Positive-ion lipid profile of rat left supraspinatus muscle at day 0 of a rotator cuff tear model [1-228 of 457]

In a rat model of rotator cuff injury, both supraspinatus tendons were torn surgically. This group is the left supraspinatus collected at day 0, the time of surgery. Lipids were measured by reversed-phase LC-MS in positive ion mode, which captures choline phospholipids, sphingomyelin and neutral lipids such as triglycerides and diglycerides.

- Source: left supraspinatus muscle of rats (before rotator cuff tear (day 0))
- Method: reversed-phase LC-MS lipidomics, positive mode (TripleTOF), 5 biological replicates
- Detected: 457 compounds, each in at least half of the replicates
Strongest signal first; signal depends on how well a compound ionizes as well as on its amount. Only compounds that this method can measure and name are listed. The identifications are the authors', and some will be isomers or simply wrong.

1. PC 34:1
2. PC 38:6
3. PC 36:3
4. PC 38:4
5. PC 38:5
6. SM 36:1
7. PE 38:4
8. PE P-38:6
9. TG 54:5
10. TG 52:2
11. PE 40:6
12. PC 36:5
13. PC 40:8
14. PC 32:0
15. TG 50:2
16. TG 54:6
17. SM 34:1
18. PC 36:1
19. PC 34:0
20. PE P-40:6
21. TG 54:3
22. PC 34:3
23. PE 38:5
24. LPC 18:0
25. PE P-38:5
26. PE 36:2
27. TG 50:1
28. DG 34:1
29. LPC 16:0
30. PE P-38:4
31. PC 40:6
32. PE 40:8
33. PC 38:3
34. PC 33:2
35. PC 40:7
36. PC 32:1
37. PC 38:7
38. PC 40:5
39. TG 52:1
40. PE 38:2
41. PC 35:2
42. TG 50:3
43. PE P-40:5
44. PC 37:4
45. TG 51:0
46. PE 36:3
47. PE 40:5
48. TG 54:2
49. TG 52:5
50. PE 36:4
51. SM 42:1
52. DG 34:2
53. PE 38:6
54. PC 36:4
55. DG 36:3
56. PC 35:4
57. PE 34:2
58. PS 40:6
59. SM 42:2
60. DG 36:2
61. PE P-36:4
62. TG 50:0
63. TG 56:6
64. TG 48:2
65. PE 34:0
66. TG 48:0
67. PC 33:1
68. PC 34:4
69. TG 56:7
70. PC 32:2
71. SM 36:2
72. PC 30:0
73. PC 35:1
74. TG 48:1
75. SM 40:1
76. SM 41:1
77. TG 52:3
78. PC 37:5
79. TG 56:5
80. TG 52:4
81. PC 37:7
82. LPC 18:2
83. SM 36:0
84. TG 50:4
85. SM 38:1
86. LPC 18:1
87. DG 38:4
88. PC 42:10
89. TG 54:7
90. PE P-36:2
91. PE P-34:1
92. PC 37:6
93. PC 38:2
94. TG 56:8
95. PC 35:3
96. PC 36:6
97. PC 39:6
98. LPC 20:4
99. LPE 18:0
100. PE P-36:1
101. PE P-34:2
102. TG 56:4
103. DG 36:4
104. PE 34:1
105. LPE 22:6
106. TG 53:3
107. TG 51:2
108. PC 37:2
109. DG 32:0
110. SM 35:1
111. PC 40:4
112. DG 36:1
113. DG 34:0
114. PE P-40:4
115. PE 38:1
116. PE P-34:0
117. TG 53:4
118. TG 58:7
119. PC 39:4
120. TG 51:3
121. SM 34:0
122. PC 37:3
123. PE 40:4
124. PE 36:1
125. DG 38:5
126. PS 40:5
127. TG 53:2
128. PC 33:0
129. PC 42:9
130. PC 39:5
131. TG 52:0
132. TG 58:8
133. TG 56:3
134. TG 54:1
135. PE 35:1
136. PC 40:9
137. PC 39:7
138. LPC 22:6
139. DG 38:6
140. PS 38:4
141. TG 51:4
142. PC 38:8
143. SM 41:2
144. PE 38:7
145. SM 37:1
146. PE 39:6
147. PS 36:1
148. TG 51:1
149. PE 37:4
150. PC 31:0
151. TG 49:2
152. TG 46:0
153. TG 55:4
154. PE P-38:3
155. DG 40:7
156. PC 35:5
157. TG 58:6
158. TG 52:6
159. PC 31:1
160. DG 38:3
161. TG 48:3
162. SM 40:2
163. PE 41:6
164. TG 58:9
165. DG 40:5
166. DG 40:6
167. SM 34:2
168. PE 42:10
169. TG 49:1
170. PE 36:5
171. TG 53:5
172. TG 57:6
173. TG 55:2
174. TG 53:1
175. TG 46:1
176. TG 57:4
177. TG 53:6
178. TG 55:3
179. DG 32:1
180. PC 36:0
181. TG 46:2
182. TG 57:5
183. PC 38:1
184. PC 42:11
185. DG 34:3
186. DG 38:2
187. LPE 20:4
188. SM 42:4
189. SM 43:1
190. TG 51:5
191. PC 37:1
192. LPC 22:5
193. PE 35:2
194. LPE 18:1
195. LPE 16:0
196. PE P-32:0
197. PC 35:0
198. PC 42:8
199. DG 40:8
200. LPE 22:5
201. SM 39:1
202. LPE 18:2
203. CE 20:4
204. SM 40:0
205. PE 42:7
206. TG 58:5
207. PC 33:3
208. SM 43:4
209. PC 42:7
210. TG 55:5
211. TG 49:0
212. TG 50:5
213. PC 42:6
214. TG 54:0
215. PC 40:3
216. DG 32:2
217. TG 58:10
218. TG 56:2
219. TG 55:6
220. TG 57:3
221. TG 55:7
222. TG 49:3
223. SM 33:1
224. PC 40:10
225. SM 38:2
226. PE 34:3
227. LPC 16:1
228. PE P-42:6

Phosphatidylcholines with polyunsaturated totals such as PC 38:6 and PC 38:4 sit at the top with PC 34:1, followed by sphingomyelin SM 36:1 and many triglycerides. Triglycerides in whole muscle come both from lipid droplets inside fibres and from fat between fibres, so their level depends on how much adipose tissue was included.